**Elavl2, ELAV-like protein 2, Rattus norvegicus**

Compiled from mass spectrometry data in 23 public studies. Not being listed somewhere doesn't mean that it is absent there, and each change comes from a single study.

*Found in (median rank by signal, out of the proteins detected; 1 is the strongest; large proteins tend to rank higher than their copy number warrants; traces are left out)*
cultured neuronal cells | rank 1300 of 6300 (1 study)
hippocampus | rank 1500 of 5600 (5 studies, 740 to 3300)
nucleus accumbens | rank 2100 of 5900 (2 studies)
frontal cortex | rank 2200 of 5800 (2 studies, 990 to 3300)
spinal dorsal horn | rank 1200 of 1700 (1 study)
cortical neurons | rank 2000 of 4700 (1 study)
brain | rank 2200 of 5500 (2 studies, 1000 to 3500)
medial prefrontal cortex | rank 2400 of 4500 (1 study)
spinal cord | rank 3000 of 6200 (3 studies, 1700 to 4600)
medial amygdala | rank 2800 of 4500 (1 study)
neurointermediate lobe of pituitary | rank 4100 of 7400 (2 studies, 3400 to 4800)
testis | rank 3900 of 5600 (1 study)
INS-1E cells | rank 6500 of 10000 (1 study)

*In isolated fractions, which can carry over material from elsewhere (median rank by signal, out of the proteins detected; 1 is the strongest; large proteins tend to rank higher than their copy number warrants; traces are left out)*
forebrain, nucleus | rank 120 of 850 (1 study)
frontal cortex, synaptosomes | rank 1700 of 6700 (1 study)

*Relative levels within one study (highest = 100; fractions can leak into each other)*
brain 100, testis 7